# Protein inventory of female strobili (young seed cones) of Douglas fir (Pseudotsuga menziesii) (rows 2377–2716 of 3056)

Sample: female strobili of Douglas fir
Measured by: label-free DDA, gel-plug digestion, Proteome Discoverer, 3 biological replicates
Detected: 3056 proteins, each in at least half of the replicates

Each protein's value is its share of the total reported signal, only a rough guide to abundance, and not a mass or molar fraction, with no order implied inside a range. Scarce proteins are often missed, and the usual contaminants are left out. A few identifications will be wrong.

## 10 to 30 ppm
Gene or accession,Protein
KRHB5_HUMAN,
PSME_00000034-RA,Plasma membrane
PSME_00000085-RA,DNA polymerase epsilon subunit C
PSME_00000104-RA,glutamate decarboxylase 1
PSME_00000128-RA,protein RRP45A
PSME_00000130-RA,"indole-3-glycerol phosphate synthase, chloroplastic-like"
PSME_00000267-RA,xylose isomerase
PSME_00000378-RA,calponin homology domain-containing protein DDB_G0272472
PSME_00000426-RA,ribosome biogenesis protein NSA1
PSME_00000479-RA,"DNA helicase, TBP-interacting protein"
PSME_00000494-RA,probable aminotransferase TAT2 isoform X2
PSME_00000497-RA,"peptidyl-prolyl cis-trans isomerase CYP38, chloroplastic"
PSME_00000628-RA,Fatty acid hydroxylase superfamily isoform 2
PSME_00000658-RA,probable xyloglucan endotransglucosylase/hydrolase protein 8
PSME_00000738-RA,"leucine--tRNA ligase, cytoplasmic"
PSME_00000878-RA,Uncharacterized protein isoform 2
PSME_00000880-RA,Succinate dehydrogenase 5
PSME_00000925-RA,L-ascorbate oxidase homolog isoform X1
PSME_00001066-RA,protein transport protein SEC23
PSME_00001073-RA,alcohol dehydrogenase 1
PSME_00001102-RA,WD repeat and HMG-box DNA-binding protein 1
PSME_00001215-RA,casein kinase II subunit alpha-like isoform X2
PSME_00001217-RA,putative formamidase C869.04 isoform X4
PSME_00001420-RA,"tryptophan--tRNA ligase, cytoplasmic"
PSME_00001470-RA,proline synthase co-transcribed bacterial homolog protein isoform X2
PSME_00001826-RA,GMP synthase
PSME_00001931-RA,alanine aminotransferase 2
PSME_00002306-RA,protein GDAP2 homolog
PSME_00002354-RA,ubiquitin carboxyl-terminal hydrolase 12 isoform X2
PSME_00002358-RA,phosphoenolpyruvate carboxykinase
PSME_00002451-RA,RNA polymerase II degradation factor 1-like isoform X3
PSME_00002710-RA,aldehyde dehydrogenase family 2 member C4 isoform X1
PSME_00002755-RA,ras-related protein RABA5a-like
PSME_00002763-RA,ras-related protein Rab7-like
PSME_00002806-RA,protein MSP1-like
PSME_00002903-RA,"heparanase, putative"
PSME_00003062-RA,vicilin-like antimicrobial peptides 2-2
PSME_00003233-RA,"pheophytinase, chloroplastic"
PSME_00003288-RA,CCR4-NOT transcription complex subunit 1-like
PSME_00003330-RA,importin-5-like
PSME_00003364-RA,enhancer of mRNA-decapping protein 4
PSME_00003541-RA,lipase-like PAD4
PSME_00003658-RA,NADH-ubiquinone oxidoreductase 20.9 kDa subunit
PSME_00003708-RA,far upstream element-binding protein 1-like
PSME_00003765-RA,U-box domain-containing protein 4
PSME_00003885-RA,probable dolichyl-diphosphooligosaccharide--protein glycosyltransferase subunit 3B
PSME_00003897-RA,"protein argonaute 10, partial"
PSME_00004225-RA,probable pre-mRNA-splicing factor ATP-dependent RNA helicase
PSME_00004258-RA,asparagine synthetase
PSME_00004314-RA,uninformative
PSME_00004541-RA,"Purple acid phosphatase precursor, putative"
PSME_00004734-RA,polyamine oxidase
PSME_00004826-RA,histone-lysine N-methyltransferase SUVR2
PSME_00004841-RA,protein PEROXIN-4 isoform X1
PSME_00004842-RA,Haloacid dehalogenase-like hydrolase superfamily protein isoform 1
PSME_00005174-RA,phosphoenolpyruvate carboxykinase
PSME_00005252-RA,subtilisin-like protease
PSME_00005258-RA,enolase
PSME_00005274-RA,polyadenylate-binding protein-interacting protein 12-like
PSME_00005380-RA,lysM domain-containing GPI-anchored protein 2-like
PSME_00005642-RA,probable phospholipid hydroperoxide glutathione peroxidase
PSME_00005678-RA,alpha-galactosidase
PSME_00005755-RA,epidermis-specific secreted glycoprotein EP1
PSME_00005764-RA,"alpha,alpha-trehalose-phosphate synthase"
PSME_00005765-RA,putative chromatin-remodeling complex ATPase chain
PSME_00005897-RA,eukaryotic translation initiation factor 3 subunit J-like isoform X2
PSME_00006022-RA,"uncharacterized methyltransferase At2g41040, chloroplastic"
PSME_00006131-RA,V(D)J recombination-activating protein 2 isoform 3
PSME_00006219-RA,4-coumarate--CoA ligase-like 7
PSME_00006322-RA,"imidazole glycerol phosphate synthase hisHF, chloroplastic isoform X1"
PSME_00006448-RA,suppressor of mec-8 and unc-52 protein homolog 1-like
PSME_00006586-RA,expansin A10
PSME_00006693-RA,"putative transferase CAF17 homolog, mitochondrial isoform X1"
PSME_00006706-RA,"acyl-coenzyme A oxidase 4, peroxisomal"
PSME_00006949-RA,translational activator GCN1-like isoform X1
PSME_00006963-RA,DNA (cytosine-5)-methyltransferase 1-like isoform X2
PSME_00007098-RA,uninformative
PSME_00007276-RA,"polyribonucleotide nucleotidyltransferase 2, mitochondrial"
PSME_00007302-RA,In2-1 protein
PSME_00007346-RA,DNA-directed RNA polymerase II subunit RPB2
PSME_00007495-RA,bifunctional epoxide hydrolase 2
PSME_00007511-RA,GDSL esterase/lipase At4g01130-like
PSME_00007528-RA,universal stress protein A-like protein
PSME_00007711-RA,regulator of nonsense transcripts 1 homolog
PSME_00007733-RA,partner of Y14 and mago
PSME_00008030-RA,17.1 kDa class II heat shock protein-like
PSME_00008032-RA,"heat-shock protein, putative"
PSME_00008156-RA,Long chain acyl-CoA synthetase 7
PSME_00008299-RA,aldehyde dehydrogenase family 2 member C4
PSME_00008320-RA,probable pectinesterase/pectinesterase inhibitor 51
PSME_00008403-RA,ABC transporter B family member 19
PSME_00008869-RA,"linoleate 9S-lipoxygenase 5, chloroplastic-like"
PSME_00008876-RA,"(R,S)-reticuline 7-O-methyltransferase"
PSME_00008912-RA,nicotinamidase 2
PSME_00008985-RA,histidine--tRNA ligase
PSME_00009133-RA,ATP-dependent DNA helicase 2 subunit KU80
PSME_00009192-RA,Coatomer subunit beta-1
PSME_00009195-RA,farnesylcysteine lyase
PSME_00009817-RA,replication factor C subunit 2
PSME_00009861-RA,"31 kDa ribonucleoprotein, chloroplastic"
PSME_00009929-RA,protein pleiotropic regulatory locus 1
PSME_00010081-RA,tropinone reductase homolog
PSME_00010082-RA,tropinone reductase homolog At1g07440-like isoform X2
PSME_00010161-RA,kinesin-1
PSME_00010397-RA,peptidyl-prolyl cis-trans isomerase FKBP20-1
PSME_00010402-RA,serine carboxypeptidase-like 42
PSME_00010900-RA,beta-galactosidase 9
PSME_00010917-RA,"soluble starch synthase 1, chloroplastic/amyloplastic"
PSME_00010995-RA,"putative 3,4-dihydroxy-2-butanone kinase isoform X1"
PSME_00011074-RA,pleckstrin homology domain-containing family A member 8-like
PSME_00011204-RA,alcohol dehydrogenase 1-like
PSME_00011285-RA,LOW QUALITY PROTEIN: elongation factor Tu GTP-binding domain-containing protein 1
PSME_00011313-RA,uncharacterized Rho GTPase-activating protein At5g61530 isoform X2
PSME_00011426-RA,SUN domain-containing protein 3 isoform X1
PSME_00011666-RA,Senescence/dehydration-associated protein-related isoform 3
PSME_00011787-RA,YTH domain-containing family protein 2
PSME_00011878-RA,"short-chain dehydrogenase TIC 32, chloroplastic"
PSME_00012425-RA,ubiquitin fusion degradation protein 1 homolog isoform X2
PSME_00012694-RA,bifunctional glutamate/proline--tRNA ligase-like isoform X2
PSME_00013252-RA,protein STRUBBELIG-RECEPTOR FAMILY 8
PSME_00013308-RA,BAG family molecular chaperone regulator 1
PSME_00013335-RA,signal peptide peptidase 1-like
PSME_00013351-RA,"chaperonin 60 subunit beta 2, chloroplastic isoform X2"
PSME_00013739-RA,tubulin-folding cofactor D
PSME_00013827-RA,"naringenin,2-oxoglutarate 3-dioxygenase isoform X2"
PSME_00013834-RA,probable glutamate dehydrogenase 3
PSME_00013966-RA,"Aspartic proteinase Asp1 precursor, putative"
PSME_00013986-RA,"isoprene synthase, chloroplastic-like isoform X1"
PSME_00013998-RA,protein transport protein Sec24-like At4g32640 isoform X2
PSME_00014224-RA,probable carboxylesterase 15
PSME_00014555-RA,transcription factor BTF3 homolog 4-like isoform X2
PSME_00014711-RA,"cytochrome b-c1 complex subunit 7-2-like, partial"
PSME_00014810-RA,DEAD-box ATP-dependent RNA helicase 7
PSME_00014932-RA,caffeoylshikimate esterase
PSME_00015027-RA,"phosphoglucan phosphatase DSP4, amyloplastic"
PSME_00015091-RA,beta-glucosidase 12-like isoform X2
PSME_00015277-RA,L-arabinokinase
PSME_00015383-RA,GDSL esterase/lipase At1g74460
PSME_00015395-RA,Coatomer subunit beta-1
PSME_00015539-RA,"probable N-acetyl-gamma-glutamyl-phosphate reductase, chloroplastic"
PSME_00015869-RA,thioredoxin-like protein
PSME_00015997-RA,transportin-1-like isoform X2
PSME_00016123-RA,IAA-amino acid hydrolase ILR1-like 6
PSME_00016217-RA,putative nuclear matrix constituent protein 1-like protein isoform X2
PSME_00016764-RA,universal stress protein A-like protein
PSME_00017190-RA,probable alpha-galactosidase
PSME_00017219-RA,uncharacterized GPI-anchored protein At1g61900-like
PSME_00017326-RA,"ATP-sulfurylase 3, chloroplastic"
PSME_00017671-RA,tubulin beta-8 chain
PSME_00018088-RA,general transcription factor IIF subunit 2-like
PSME_00018188-RA,"pyruvate dehydrogenase (acetyl-transferring) kinase, mitochondrial"
PSME_00018611-RA,splicing factor U2AF-associated protein 2 isoform X1
PSME_00018733-RA,"carotenoid 9,10(9',10')-cleavage dioxygenase"
PSME_00019076-RA,Uncharacterized protein TCM_025858
PSME_00019120-RA,BSD domain containing protein
PSME_00019171-RA,purple acid phosphatase 3-like isoform X1
PSME_00019346-RA,"aconitate hydratase, cytoplasmic"
PSME_00019403-RA,GDSL esterase/lipase At2g42990-like
PSME_00019416-RA,cyprosin
PSME_00019467-RA,splicing factor U2af large subunit B-like isoform X2
PSME_00019484-RA,putative eukaryotic translation initiation factor 5-2
PSME_00019499-RA,"acetylglutamate kinase, chloroplastic-like"
PSME_00019626-RA,multicopper oxidase LPR2-like
PSME_00019729-RA,cytosolic aldehyde dehydrogenase
PSME_00019924-RA,DAO-domain-containing protein
PSME_00019961-RA,Stearoy-ACP desaturase
PSME_00019978-RA,glutathione S-transferase U17-like
PSME_00020007-RA,haloacid dehalogenase-like hydrolase family protein
PSME_00020560-RA,flowering time control protein FCA isoform X4
PSME_00020572-RA,"hydrolase, NUDIX family protein"
PSME_00020696-RA,methionyl-tRNA synthetase
PSME_00020894-RA,allene oxide synthase
PSME_00021312-RA,serine carboxypeptidase 1
PSME_00021338-RA,uninformative
PSME_00021893-RA,not_annotated
PSME_00021906-RA,"D-2-hydroxyglutarate dehydrogenase, mitochondrial isoform X2"
PSME_00022125-RA,12-oxophytodienoate reductase 2-like isoform X1
PSME_00022454-RA,
PSME_00022498-RA,methionine S-methyltransferase
PSME_00022570-RA,4-coumarate--CoA ligase-like 1
PSME_00022622-RA,probable xyloglucan endotransglucosylase/hydrolase
PSME_00022814-RA,"indole-3-glycerol phosphate synthase, chloroplastic"
PSME_00023244-RA,short-chain dehydrogenase reductase 2a-like
PSME_00023645-RA,SUMO-activating enzyme subunit 2
PSME_00024264-RA,"1,4-alpha-glucan-branching enzyme 1, chloroplastic/amyloplastic-like isoform X1"
PSME_00025045-RA,subtilisin-like protease isoform X2
PSME_00025089-RA,"L-ascorbate peroxidase 3, peroxisomal"
PSME_00025310-RA,LOW QUALITY PROTEIN: CLPTM1-like membrane protein cnrB
PSME_00025376-RA,dipeptidyl-peptidase 5-like
PSME_00025480-RA,callose synthase 3
PSME_00025512-RA,cell division control protein 48 homolog D
PSME_00025997-RA,peptide methionine sulfoxide reductase B5-like isoform X1
PSME_00026047-RA,disease resistance response protein 206
PSME_00026199-RA,"aldehyde dehydrogenase family 2 member B7, mitochondrial-like"
PSME_00026527-RA,katanin p60 ATPase-containing subunit A1
PSME_00026591-RA,not_annotated
PSME_00026913-RA,"Cultured cell, putative isoform 1"
PSME_00026983-RA,vacuolar-sorting receptor 1-like
PSME_00027043-RA,"glucan endo-1,3-beta-glucosidase 3 isoform X2"
PSME_00027058-RA,extensin-2-like
PSME_00027243-RA,heat shock 22K family protein
PSME_00027244-RA,"small heat shock protein, chloroplastic"
PSME_00027325-RA,alanine--tRNA ligase-like
PSME_00027493-RA,stem-specific protein TSJT1-like
PSME_00027527-RA,protein NETWORKED 1A
PSME_00027902-RA,
PSME_00028086-RA,RNA-binding protein 39
PSME_00028205-RA,"single-stranded DNA-binding protein, mitochondrial-like isoform X1"
PSME_00028415-RA,translational activator GCN1
PSME_00028437-RA,phytochrome-associated serine/threonine-protein phosphatase
PSME_00028556-RA,putative formamidase C869.04 isoform X3
PSME_00029052-RA,"hydroxymethylglutaryl-CoA lyase, mitochondrial-like isoform X1"
PSME_00029234-RA,pyruvate decarboxylase 2
PSME_00029466-RA,kaurene synthase
PSME_00029685-RA,endoplasmic oxidoreductin-2-like isoform X1
PSME_00029838-RA,DEAD-box ATP-dependent RNA helicase 8
PSME_00029973-RA,scopoletin glucosyltransferase
PSME_00030167-RA,momilactone A synthase-like
PSME_00030196-RA,methyl-CpG-binding domain-containing protein 5 isoform X3
PSME_00030246-RA,intron-binding protein aquarius isoform X1
PSME_00030267-RA,ribose-phosphate pyrophosphokinase 1
PSME_00030653-RA,not_annotated
PSME_00030822-RA,peptide-N4-(N-acetyl-beta-glucosaminyl)asparagine amidase A-like isoform X2
PSME_00030837-RA,vacuolar-processing enzyme
PSME_00030926-RA,"uncharacterized oxidoreductase At1g06690, chloroplastic"
PSME_00031056-RA,peroxidase 12-like
PSME_00031225-RA,mitochondrial aldehyde dehydrogenase family protein
PSME_00031238-RA,alkaline/neutral invertase CINV2
PSME_00031495-RA,isoflavone reductase-like protein
PSME_00031611-RA,"ribulose bisphosphate carboxylase/oxygenase activase, chloroplastic isoform X1"
PSME_00031660-RA,subtilisin-like protease SBT3.5
PSME_00031819-RA,glutathione S-transferase omega-like 2
PSME_00031972-RA,surfeit locus protein 1
PSME_00033320-RA,"glycine-rich RNA-binding protein 6, mitochondrial"
PSME_00033866-RA,Transmembrane nine 7 isoform 1
PSME_00033948-RA,"alpha,alpha-trehalose-phosphate synthase"
PSME_00034007-RA,tetraspanin-3
PSME_00034362-RA,probable histone H2A.5
PSME_00034584-RA,serine/threonine-protein phosphatase PP1 isoform X1
PSME_00034752-RA,protein phosphatase methylesterase 1 isoform X2
PSME_00034908-RA,probable methyltransferase PMT26
PSME_00034966-RA,"pheophorbide a oxygenase, chloroplastic-like"
PSME_00035104-RA,"ferritin-3, chloroplastic"
PSME_00035206-RA,NAD-dependent epimerase/dehydratase family protein
PSME_00035247-RA,mannose-6-phosphate isomerase 1-like
PSME_00035266-RA,7-deoxyloganetin glucosyltransferase
PSME_00035440-RA,ubiquitin-like modifier-activating enzyme 5 isoform X1
PSME_00035587-RA,LOW QUALITY PROTEIN: nudix hydrolase 3
PSME_00035873-RA,"linoleate 13S-lipoxygenase 3-1, chloroplastic-like"
PSME_00035988-RA,nucleolin
PSME_00036102-RA,neutral ceramidase-like
PSME_00036543-RA,leucine-rich repeat receptor-like protein kinase TDR isoform X1
PSME_00036545-RA,rho GDP-dissociation inhibitor 1-like
PSME_00036654-RA,uncharacterized transmembrane protein DDB_G0289901
PSME_00036777-RA,tryptophan synthase beta chain 1-like
PSME_00037335-RA,protein RALF-like 33
PSME_00037687-RA,probable histone H2B.3
PSME_00037794-RA,germin-like protein subfamily 1 member 13-like
PSME_00038471-RA,Signal recognition particle 54 kDa protein
PSME_00038848-RA,"granule-bound starch synthase 2, chloroplastic/amyloplastic"
PSME_00039022-RA,1-aminocyclopropane-1-carboxylate oxidase 3
PSME_00039114-RA,
PSME_00039623-RA,"ribulose-1,5 bisphosphate carboxylase/oxygenase large subunit N-methyltransferase, chloroplastic"
PSME_00039672-RA,stress-related protein-like
PSME_00039738-RA,cytochrome P450 CYP736A12-like
PSME_00039816-RA,DNA-binding protein DDB_G0278111-like isoform X2
PSME_00039878-RA,myelodysplasia-myeloid leukemia factor 1-interacting protein
PSME_00040415-RA,ATP-dependent RNA helicase-like protein DB10
PSME_00040484-RA,nucleolar protein 56-like
PSME_00040617-RA,protein fluG isoform X3
PSME_00040688-RA,serine/arginine-rich splicing factor RSZ22A-like isoform X1
PSME_00040732-RA,probable phospholipid hydroperoxide glutathione peroxidase
PSME_00040985-RA,stress-related protein
PSME_00041041-RA,clavaminate synthase-like protein At3g21360
PSME_00041149-RA,pyrophosphate-energized vacuolar membrane proton pump-like
PSME_00041217-RA,pumilio homolog 2-like
PSME_00041249-RA,not_annotated
PSME_00041329-RA,oxidoreductase
PSME_00041937-RA,UDP-glycosyltransferase 74E1
PSME_00041964-RA,"probable tocopherol O-methyltransferase, chloroplastic"
PSME_00042009-RA,beta-D-xylosidase 4
PSME_00042086-RA,proton pump-interactor 1
PSME_00042095-RA,short-chain dehydrogenase reductase 2a
PSME_00042198-RA,protein BOBBER 1
PSME_00042207-RA,uncharacterized acetyltransferase At3g50280
PSME_00042573-RA,ras-related protein RABC1
PSME_00042626-RA,"probable ribose-5-phosphate isomerase 3, chloroplastic"
PSME_00042893-RA,isoflavone reductase-like protein
PSME_00042913-RA,DPP6 N-terminal domain-like protein
PSME_00043118-RA,not_annotated
PSME_00043263-RA,protein PMR5
PSME_00043533-RA,protein EXORDIUM-like 2
PSME_00043538-RA,Vacuolar protein sorting-associated protein 62
PSME_00043627-RA,hypersensitive-induced response protein 4
PSME_00043872-RA,LOW QUALITY PROTEIN: phospholipase A1-IIdelta
PSME_00044099-RA,RNA-binding protein PNO1
PSME_00044304-RA,"chlorophyll a-b binding protein, chloroplastic"
PSME_00044352-RA,dehydrin Rab18-like
PSME_00044646-RA,
PSME_00045047-RA,protein YLS2-like
PSME_00045246-RA,glycogen phosphorylase 1
PSME_00046222-RA,DEAD-box ATP-dependent RNA helicase 24-like
PSME_00046256-RA,primary amine oxidase-like
PSME_00046409-RA,"thioredoxin-like 2, chloroplastic"
PSME_00047487-RA,14-3-3 protein 4
PSME_00047495-RA,"Delta(3,5)-Delta(2,4)-dienoyl-CoA isomerase"
PSME_00047559-RA,cationic peroxidase 1-like
PSME_00047839-RA,uninformative
PSME_00048026-RA,"protease Do-like 1, chloroplastic isoform X1"
PSME_00048381-RA,"glycine-rich RNA-binding protein 3, mitochondrial-like"
PSME_00048393-RA,"tRNA pseudouridine synthase A, mitochondrial-like"
PSME_00048731-RA,probable polyamine oxidase 5
PSME_00049106-RA,60S ribosomal protein L3
PSME_00049132-RA,Chloroplastic lipocalin
PSME_00049325-RA,protein SRG1-like
PSME_00049876-RA,probable xyloglucan endotransglucosylase/hydrolase protein 10
PSME_00050001-RA,bilirubin oxidase-like
PSME_00050131-RA,serine hydroxymethyltransferase 4-like
PSME_00050139-RA,protein HOTHEAD-like
PSME_00050490-RA,"photosystem I reaction center subunit IV, chloroplastic-like"
PSME_00051116-RA,"delta(3,5)-Delta(2,4)-dienoyl-CoA isomerase, mitochondrial-like"
PSME_00051380-RA,LOW QUALITY PROTEIN: U5 small nuclear ribonucleoprotein 200 kDa helicase-like
PSME_00051561-RA,trehalose phosphate synthase
PSME_00051690-RA,60S ribosomal protein L15-1
PSME_00052240-RA,zeatin O-glucosyltransferase-like
PSME_00052581-RA,TOM1-like protein 2
PSME_00053050-RA,translation initiation factor eIF-2B subunit epsilon
PSME_00053923-RA,"lipoamide acyltransferase component of branched-chain alpha-keto acid dehydrogenase complex, mitochondrial isoform X2"
PSME_00053936-RA,not_annotated
PSME_00054019-RA,probable cinnamyl alcohol dehydrogenase 1
PSME_00054097-RA,"3-oxo-Delta(4,5)-steroid 5-beta-reductase-like"
PSME_00055362-RA,glutathione S-transferase U17-like
PSME_00055738-RA,pathogenesis-related protein 5-like
PSME_00055770-RA,leucine-rich repeat extensin-like protein 4
PSME_00055775-RA,cytochrome P450 703A2
PSME_00055903-RA,serine/threonine-protein phosphatase 6 regulatory ankyrin repeat subunit B-like
PSME_00056337-RA,splicing factor 3B subunit 1
PSME_00056562-RA,UDP-glycosyltransferase 73D1-like
PSME_00056987-RA,G1-like protein
PSME_00057057-RA,serine carboxypeptidase-like enzyme